Mediator of RNA polymerase II transcription subunit 16 (MED16) in Chlorocebus sabaeus [A0A0D9RJH3]

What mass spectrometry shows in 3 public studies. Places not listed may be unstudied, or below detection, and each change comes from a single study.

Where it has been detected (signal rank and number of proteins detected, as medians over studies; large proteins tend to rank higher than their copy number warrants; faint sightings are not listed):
- Vero E6 cells: no. 2200 of 5100 (2 studies, 1300 to 3100)
- Vero E6 cells (Chlorocebus sabaeus with Severe acute respiratory syndrome coronavirus 2): no. 2700 of 5200 (2 studies, 2000 to 3500)
- COS-7 cells: no. 3700 of 7900 (1 study)